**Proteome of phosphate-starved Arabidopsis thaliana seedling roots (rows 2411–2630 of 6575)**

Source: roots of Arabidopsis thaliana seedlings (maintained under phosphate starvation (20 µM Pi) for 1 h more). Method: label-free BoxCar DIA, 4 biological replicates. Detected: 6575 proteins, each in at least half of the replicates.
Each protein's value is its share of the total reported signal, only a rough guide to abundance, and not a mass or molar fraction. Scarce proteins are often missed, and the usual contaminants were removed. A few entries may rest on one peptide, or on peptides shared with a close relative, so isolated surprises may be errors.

| rank | symbol | name | share (ppm) | detected in |
| --- | --- | --- | --- | --- |
| 2411 | At1g05350 | Ubiquitin-like modifier-activating enzyme 5 | 53 | 4/4 |
| 2412 | HISN8 | Histidinol dehydrogenase, chloroplastic | 53 | 4/4 |
| 2413 | AGM1 | Arabinogalactan O-methyltransferase 1 | 53 | 4/4 |
| 2414 | ALDH10A8 | Aminoaldehyde dehydrogenase ALDH10A8, chloroplastic | 53 | 4/4 |
| 2415 | At5g18400 | Anamorsin homolog | 53 | 4/4 |
| 2416 | At3g12030 | Calcium load-activated calcium channel | 53 | 3/4 |
| 2417 | SDR1 | (+)-neomenthol dehydrogenase | 53 | 4/4 |
| 2418 | At4g35785 | RNA-binding (RRM/RBD/RNP motifs) family protein | 53 | 4/4 |
| 2419 | At4g29270 | Acid phosphatase | 53 | 4/4 |
| 2420 | SSL3 | Protein STRICTOSIDINE SYNTHASE-LIKE 3 | 53 | 4/4 |
| 2421 | CRWN1 | Protein CROWDED NUCLEI 1 | 53 | 4/4 |
| 2422 | AT1G34220.1 |  | 53 | 4/4 |
| 2423 | GLO4 | Peroxisomal (S)-2-hydroxyacid oxidase GLO4 | 53 | 4/4 |
| 2424 | LSM1B | Sm-like protein LSM1B | 53 | 4/4 |
| 2425 | IDH5 | Isocitrate dehydrogenase [NAD] catalytic subunit 5, mitochondrial | 53 | 4/4 |
| 2426 | At4g13360 | 3-hydroxyisobutyryl-CoA hydrolase-like protein 3, mitochondrial | 53 | 4/4 |
| 2427 | CYSD2 | Bifunctional L-3-cyanoalanine synthase/cysteine synthase D2 | 53 | 4/4 |
| 2428 | At4g18930 | Cyclic phosphodiesterase | 53 | 4/4 |
| 2429 | At5g67150 | HXXXD-type acyl-transferase family protein | 53 | 4/4 |
| 2430 | At3g02320 | tRNA (guanine(26)-N(2))-dimethyltransferase 2 | 53 | 4/4 |
| 2431 | At5g51220 | Uncharacterized protein At5g51220 | 53 | 4/4 |
| 2432 | At3g48460 | GDSL esterase/lipase At3g48460 | 53 | 4/4 |
| 2433 | AT5G08540.1 |  | 53 | 4/4 |
| 2434 | REP | Rab escort protein 1 | 53 | 4/4 |
| 2435 | SDH4 | Succinate dehydrogenase subunit 4, mitochondrial | 53 | 4/4 |
| 2436 | At1g31130 | Polyadenylate-binding protein 1-B-binding protein | 52 | 4/4 |
| 2437 | At4g26350 | Putative F-box/FBD/LRR-repeat protein At4g26350 | 52 | 4/4 |
| 2438 | At3g07810 | Putative RNA-binding protein | 52 | 4/4 |
| 2439 | At3g20800 | Cell differentiation protein RCD1 homolog | 52 | 4/4 |
| 2440 | F3H | Naringenin,2-oxoglutarate 3-dioxygenase | 52 | 4/4 |
| 2441 | PANK2 | Pantothenate kinase 2 | 52 | 4/4 |
| 2442 | MPK6 | Mitogen-activated protein kinase 6 | 52 | 4/4 |
| 2443 | HO1 | Heme oxygenase 1, chloroplastic | 52 | 4/4 |
| 2444 | RPA2B | Replication protein A 32 kDa subunit B | 52 | 4/4 |
| 2445 | At5g40190 | RNA ligase/cyclic nucleotide phosphodiesterase family protein | 52 | 4/4 |
| 2446 | TKL-2 | Transketolase-2, chloroplastic | 52 | 4/4 |
| 2447 | ALA3 | Phospholipid-transporting ATPase 3 | 52 | 4/4 |
| 2448 | SCPL34 | Serine carboxypeptidase-like 34 | 52 | 4/4 |
| 2449 | CYP71B7 | Cytochrome P450 71B7 | 52 | 4/4 |
| 2450 | HAM2 | Histone acetyltransferase of the MYST family 2 | 52 | 4/4 |
| 2451 | RPS28C | Small ribosomal subunit protein eS28x | 52 | 4/4 |
| 2452 | At1g63830 | PLAC8 family protein | 52 | 4/4 |
| 2453 | At3g11930 | UspA domain-containing protein | 52 | 4/4 |
| 2454 | TPS30 | Terpenoid synthase 30 | 52 | 4/4 |
| 2455 | DMP1 | Protein DMP1 | 52 | 4/4 |
| 2456 | At1g07040 | 2-oxoadipate dioxygenase/decarboxylase, chloroplastic | 52 | 4/4 |
| 2457 | At5g11810 | Uncharacterized protein | 52 | 4/4 |
| 2458 | PPOX1 | Pyridoxine/pyridoxamine 5'-phosphate oxidase 1, chloroplastic | 52 | 4/4 |
| 2459 | At1g65985 | Uncharacterized protein At1g65985 | 52 | 4/4 |
| 2460 | At1g07990 | Uncharacterized protein At1g07990 | 52 | 4/4 |
| 2461 | HOP1 | Hsp70-Hsp90 organizing protein 1 | 52 | 4/4 |
| 2462 | MNS2 | Mannosyl-oligosaccharide 1,2-alpha-mannosidase MNS2 | 52 | 4/4 |
| 2463 | NIT2 | Nitrilase 2 | 51 | 4/4 |
| 2464 | Y14 | RNA-binding protein Y14 | 51 | 4/4 |
| 2465 | PHS1 | Alpha-glucan phosphorylase 1 | 51 | 4/4 |
| 2466 | PAP85 | Vicilin-like seed storage protein At3g22640 | 51 | 4/4 |
| 2467 | RPL19C | Large ribosomal subunit protein eL19y | 51 | 4/4 |
| 2468 | PFK5 | ATP-dependent 6-phosphofructokinase 5, chloroplastic | 51 | 4/4 |
| 2469 | At3g62010 | Metal ion-binding protein | 51 | 4/4 |
| 2470 | At1g30890 | Integral membrane HRF1 family protein | 51 | 4/4 |
| 2471 | PEX11E | Peroxisomal membrane protein 11E | 51 | 4/4 |
| 2472 | AT5G40660.1 |  | 51 | 4/4 |
| 2473 | At5g38930 | Germin-like protein subfamily 1 member 10 | 51 | 4/4 |
| 2474 | ETFA | Electron transfer flavoprotein subunit alpha, mitochondrial | 51 | 4/4 |
| 2475 | ETFB | Electron transfer flavoprotein subunit beta, mitochondrial | 51 | 4/4 |
| 2476 | CAMTA5 | Calmodulin-binding transcription activator 5 | 51 | 4/4 |
| 2477 | DVR | Divinyl chlorophyllide a 8-vinyl-reductase, chloroplastic | 51 | 4/4 |
| 2478 | At3g15410 | Leucine-rich repeat (LRR) family protein | 51 | 4/4 |
| 2479 | RBCS-1B | Ribulose bisphosphate carboxylase small subunit 1B, chloroplastic | 51 | 4/4 |
| 2480 | At3g02200 | Eukaryotic translation initiation factor 3 subunit M | 51 | 4/4 |
| 2481 | At2g16760 | Calcium-dependent phosphotriesterase superfamily protein | 51 | 4/4 |
| 2482 | TOR | Serine/threonine-protein kinase TOR | 51 | 4/4 |
| 2483 | COI1 | Coronatine-insensitive protein 1 | 51 | 4/4 |
| 2484 | At1g55160 | WAS/WASL-interacting family protein | 51 | 4/4 |
| 2485 | rps4 | Small ribosomal subunit protein uS4c | 51 | 4/4 |
| 2486 | At4g20840 | Berberine bridge enzyme-like 21 | 50 | 4/4 |
| 2487 | At2g37195 | Acyl-CoA-binding domain protein | 50 | 4/4 |
| 2488 | ADF1 | Actin-depolymerizing factor 1 | 50 | 4/4 |
| 2489 | VTE3 | 2-methyl-6-phytyl-1,4-hydroquinone methyltransferase, chloroplastic | 50 | 4/4 |
| 2490 | CAF1-6/CAF1-7 | Probable CCR4-associated factor 1 homolog 6 | 50 | 3/4 |
| 2491 | At4g02580 | NADH dehydrogenase [ubiquinone] flavoprotein 2, mitochondrial | 50 | 4/4 |
| 2492 | CLPB3 | Chaperone protein ClpB3, chloroplastic | 50 | 4/4 |
| 2493 | At2g30880 | Uncharacterized protein At2g30880 | 50 | 4/4 |
| 2494 | TIM9 | Mitochondrial import inner membrane translocase subunit TIM9 | 50 | 4/4 |
| 2495 | At3g28720 | (thale cress) hypothetical protein | 50 | 4/4 |
| 2496 | At3g01790 | At1g01640 | 50 | 4/4 |
| 2497 | At3g62530 | Uncharacterized protein At3g62530 | 50 | 4/4 |
| 2498 | RNR1 | Ribonucleoside-diphosphate reductase large subunit | 50 | 4/4 |
| 2499 | STR9 | Rhodanese-like domain-containing protein 9, chloroplastic | 50 | 4/4 |
| 2500 | NOP2A | 25S rRNA (cytosine-C(5))-methyltransferase NOP2A | 50 | 4/4 |
| 2501 | ARP2 | Large ribosomal subunit protein uL3y | 50 | 4/4 |
| 2502 | AT1G65540.1 |  | 50 | 4/4 |
| 2503 | At1g02475 | Polyketide cyclase/dehydrase and lipid transport superfamily protein | 50 | 4/4 |
| 2504 | SEC15B | Exocyst complex component SEC15B | 50 | 4/4 |
| 2505 | PAO5 | Probable polyamine oxidase 5 | 50 | 4/4 |
| 2506 | MOCS2 | Molybdopterin synthase catalytic subunit | 50 | 4/4 |
| 2507 | At5g04070 | At5g04070 | 50 | 4/4 |
| 2508 | At1g22200 | Endoplasmic reticulum vesicle transporter protein | 50 | 4/4 |
| 2509 | At1g65020 | At1g65020 | 49 | 4/4 |
| 2510 | IPMS1 | 2-isopropylmalate synthase 1, chloroplastic | 49 | 4/4 |
| 2511 | CORI3 | Cystine lyase CORI3 | 49 | 4/4 |
| 2512 | At1g21350 | At1g21350 | 49 | 4/4 |
| 2513 | TL29 | Thylakoid lumenal 29 kDa protein, chloroplastic | 49 | 4/4 |
| 2514 | At3g20920 | Translocation protein SEC62 | 49 | 4/4 |
| 2515 | PEX11C | Peroxisomal membrane protein 11C | 49 | 4/4 |
| 2516 | ISPH | 4-hydroxy-3-methylbut-2-enyl diphosphate reductase, chloroplastic | 49 | 4/4 |
| 2517 | FUT4 | Probable fucosyltransferase 4 | 49 | 4/4 |
| 2518 | ASB1 | Anthranilate synthase beta subunit 1, chloroplastic | 49 | 4/4 |
| 2519 | ERDJ2A | DnaJ protein ERDJ2A | 49 | 4/4 |
| 2520 | PUR7 | Phosphoribosylaminoimidazole-succinocarboxamide synthase, chloroplastic | 49 | 4/4 |
| 2521 | At1g27435 | Uncharacterized protein | 49 | 4/4 |
| 2522 | RPE | Ribulose-5-phosphate-3-epimerase, chloroplastic | 49 | 4/4 |
| 2523 | IMPA6 | Importin subunit alpha-6 | 49 | 4/4 |
| 2524 | PREP2 | Presequence protease 2, chloroplastic/mitochondrial | 49 | 4/4 |
| 2525 | AOC1 | Allene oxide cyclase 1, chloroplastic | 49 | 4/4 |
| 2526 | RIBA1 | Bifunctional riboflavin biosynthesis protein RIBA 1, chloroplastic | 49 | 4/4 |
| 2527 | EMB1796 | Pentatricopeptide repeat-containing protein At3g49240, mitochondrial | 49 | 4/4 |
| 2528 | KIN10 | SNF1-related protein kinase catalytic subunit alpha KIN10 | 49 | 4/4 |
| 2529 | At2g39080 | Uncharacterized protein At2g39080 | 49 | 4/4 |
| 2530 | At5g49980 | Transport inhibitor response 1-like protein | 49 | 4/4 |
| 2531 | At5g10460 | At5g10460 | 49 | 4/4 |
| 2532 | At5g06290 | 2-Cys peroxiredoxin BAS1-like, chloroplastic | 49 | 4/4 |
| 2533 | GSNAP | Gamma-soluble NSF attachment protein | 49 | 4/4 |
| 2534 | At1g14170 | F7A19.25 protein | 48 | 4/4 |
| 2535 | UKL1 | Uridine/cytidine kinase UKL1, chloroplastic | 48 | 4/4 |
| 2536 | RPN2B | 26S proteasome non-ATPase regulatory subunit 1 homolog B | 48 | 4/4 |
| 2537 | AT5G05480.1 |  | 48 | 4/4 |
| 2538 | CSP2 | Cold shock protein 2 | 48 | 4/4 |
| 2539 | KEA2 | K(+) efflux antiporter 2, chloroplastic | 48 | 4/4 |
| 2540 | BSL1 | Serine/threonine-protein phosphatase BSL1 | 48 | 4/4 |
| 2541 | At1g66680 | AR401 | 48 | 4/4 |
| 2542 | XXT2 | Xyloglucan 6-xylosyltransferase 2 | 48 | 4/4 |
| 2543 | At1g66530 | Arginine--tRNA ligase, cytoplasmic | 48 | 4/4 |
| 2544 | At1g09870 | Multiple inositol polyphosphate phosphatase 1 | 48 | 4/4 |
| 2545 | HAG2 | Histone acetyltransferase type B catalytic subunit | 48 | 4/4 |
| 2546 | CEQORH | Chloroplast envelope quinone oxidoreductase homolog | 48 | 4/4 |
| 2547 | MLP423 | MLP-like protein 423 | 48 | 4/4 |
| 2548 | CCR1 | Cinnamoyl-CoA reductase 1 | 48 | 4/4 |
| 2549 | At4g10430 | TMPIT-like protein | 48 | 4/4 |
| 2550 | At1g36050 | Uncharacterized protein At1g36050 | 48 | 4/4 |
| 2551 | At3g08610 | NADH dehydrogenase [ubiquinone] 1 alpha subcomplex subunit 1 | 48 | 4/4 |
| 2552 | AT3G58110.1 |  | 48 | 4/4 |
| 2553 | At1g67360 | REF/SRPP-like protein At1g67360 | 48 | 4/4 |
| 2554 | PHOS32 | Universal stress protein PHOS32 | 48 | 4/4 |
| 2555 | GFT1 | GDP-fucose transporter 1 | 48 | 4/4 |
| 2556 | TWN2 | Valine--tRNA ligase, mitochondrial 1 | 48 | 4/4 |
| 2557 | DEGP7 | Protease Do-like 7 | 48 | 4/4 |
| 2558 | GAPB | Glyceraldehyde-3-phosphate dehydrogenase GAPB, chloroplastic | 48 | 4/4 |
| 2559 | VPS32.2 | Vacuolar protein sorting-associated protein 32 homolog 2 | 48 | 4/4 |
| 2560 | ABCC5 | ABC transporter C family member 5 | 48 | 4/4 |
| 2561 | At5g15910 | NAD(P)-binding Rossmann-fold superfamily protein | 48 | 4/4 |
| 2562 | At1g11930 | Pyridoxal phosphate homeostasis protein | 48 | 4/4 |
| 2563 | At1g78820 | EP1-like glycoprotein 1 | 48 | 4/4 |
| 2564 | At5g46420 | Uncharacterized protein At5g46420 | 47 | 4/4 |
| 2565 | At1g56630 | Fungal lipase-type domain-containing protein | 47 | 4/4 |
| 2566 | PAP17 | Purple acid phosphatase 17 | 47 | 4/4 |
| 2567 | At3g54440 | beta-galactosidase | 47 | 4/4 |
| 2568 | UBC13 | Ubiquitin-conjugating enzyme E2 13 | 47 | 4/4 |
| 2569 | PILS6 | Protein PIN-LIKES 6 | 47 | 4/4 |
| 2570 | At4g13860 | RNA-binding (RRM/RBD/RNP motifs) family protein | 47 | 4/4 |
| 2571 | USP | UDP-sugar pyrophosphorylase | 47 | 4/4 |
| 2572 | CPN60B2 | Chaperonin 60 subunit beta 2, chloroplastic | 47 | 4/4 |
| 2573 | At1g73180 | Eukaryotic translation initiation factor 2A | 47 | 4/4 |
| 2574 | CHR24 | Protein CHROMATIN REMODELING 24 | 47 | 4/4 |
| 2575 | ALY1 | THO complex subunit 4A | 47 | 4/4 |
| 2576 | CRT2 | Calreticulin-2 | 47 | 4/4 |
| 2577 | ATG18C/ATG18D | Autophagy-related protein 18c | 47 | 4/4 |
| 2578 | XI-K | Myosin-17 | 47 | 4/4 |
| 2579 | At5g06350 | TEX10-like TPR repeats domain-containing protein | 47 | 4/4 |
| 2580 | FLA1 | Fasciclin-like arabinogalactan protein 1 | 47 | 4/4 |
| 2581 | PECT1 | Ethanolamine-phosphate cytidylyltransferase | 47 | 4/4 |
| 2582 | MSD1 | Superoxide dismutase [Mn] 1, mitochondrial | 47 | 4/4 |
| 2583 | EXPA17 | Putative expansin-A17 | 47 | 4/4 |
| 2584 | At3g08890 | DUF538 family protein | 47 | 4/4 |
| 2585 | PRA1B6 | PRA1 family protein B6 | 46 | 4/4 |
| 2586 | NRP2 | NAP1-related protein 2 | 46 | 4/4 |
| 2587 | PMRT15 | Protein arginine N-methyltransferase 1.5 | 46 | 4/4 |
| 2588 | ARP4 | Actin-related protein 4 | 46 | 4/4 |
| 2589 | UGT79B2 | UDP-glycosyltransferase 79B2 | 46 | 4/4 |
| 2590 | TSA1 | TSK-associating protein 1 | 46 | 4/4 |
| 2591 | UVR8 | Ultraviolet-B receptor UVR8 | 46 | 4/4 |
| 2592 | At1g60080 | Ribosomal RNA-processing protein 43 | 46 | 4/4 |
| 2593 | At4g12130 | Putative transferase At4g12130, mitochondrial | 46 | 4/4 |
| 2594 | At3g08960 | ARM repeat superfamily protein | 46 | 4/4 |
| 2595 | AT5G54370.1 |  | 46 | 4/4 |
| 2596 | GC6 | Golgin candidate 6 | 46 | 4/4 |
| 2597 | AAE15 | Long-chain-fatty-acid--[acyl-carrier-protein] ligase AEE15, chloroplastic | 46 | 4/4 |
| 2598 | TRS130 | Trafficking protein particle complex II-specific subunit 130 homolog | 46 | 4/4 |
| 2599 | BRO1 | Vacuolar-sorting protein BRO1 | 46 | 4/4 |
| 2600 | IMDH2 | 3-isopropylmalate dehydrogenase 2, chloroplastic | 46 | 4/4 |
| 2601 | CHI3 | Probable chalcone--flavanone isomerase 3 | 46 | 4/4 |
| 2602 | E1-BETA-2 | Pyruvate dehydrogenase E1 component subunit beta-3, chloroplastic | 46 | 4/4 |
| 2603 | CYCD1-1 | Cyclin-D1-1 | 46 | 4/4 |
| 2604 | At5g01610 | Uncharacterized protein At5g01610 | 46 | 4/4 |
| 2605 | At5g04420 | Acyl-CoA-binding domain-containing protein | 46 | 4/4 |
| 2606 | At5g63680 | Pyruvate kinase | 46 | 4/4 |
| 2607 | PLDGAMMA1 | Phospholipase D gamma 1 | 45 | 4/4 |
| 2608 | UGT75D1 | UDP-glycosyltransferase 75D1 | 45 | 4/4 |
| 2609 | PNM1 | Small ribosomal subunit protein mL104 (rPPR9) | 45 | 4/4 |
| 2610 | DSK2A | Ubiquitin domain-containing protein DSK2a | 45 | 4/4 |
| 2611 | BAK1 | BRASSINOSTEROID INSENSITIVE 1-associated receptor kinase 1 | 45 | 4/4 |
| 2612 | At3g07470 | DUF538 family protein | 45 | 4/4 |
| 2613 | DEGP9 | Protease Do-like 9 | 45 | 4/4 |
| 2614 | AGD2 | Probable aldo-keto reductase 2 | 45 | 4/4 |
| 2615 | AT1G12740.1 |  | 45 | 4/4 |
| 2616 | ALDH3I1 | Aldehyde dehydrogenase family 3 member I1, chloroplastic | 45 | 4/4 |
| 2617 | XTH23 | Probable xyloglucan endotransglucosylase/hydrolase protein 23 | 45 | 4/4 |
| 2618 | PORB | Protochlorophyllide reductase B, chloroplastic | 45 | 3/4 |
| 2619 | AT1G09850.1 |  | 45 | 4/4 |
| 2620 | ECA3 | Calcium-transporting ATPase 3, endoplasmic reticulum-type | 45 | 4/4 |
| 2621 | At3g53560 | Uncharacterized protein | 45 | 4/4 |
| 2622 | AT4G12290.1 |  | 45 | 4/4 |
| 2623 | ENDO1 | Endonuclease 1 | 45 | 4/4 |
| 2624 | RFS6 | Probable galactinol--sucrose galactosyltransferase 6 | 45 | 4/4 |
| 2625 | At1g56145 | non-specific serine/threonine protein kinase | 45 | 4/4 |
| 2626 | At3g25290 | Cytochrome b561 and DOMON domain-containing protein At3g25290 | 45 | 4/4 |
| 2627 | At1g51840 | Malectin-like domain-containing protein | 45 | 4/4 |
| 2628 | PP2A3 | Serine/threonine-protein phosphatase PP2A-3 catalytic subunit | 45 | 4/4 |
| 2629 | GSTU18 | Glutathione S-transferase U18 | 45 | 3/4 |
| 2630 | CYTB5-C | Cytochrome B5 isoform C | 45 | 4/4 |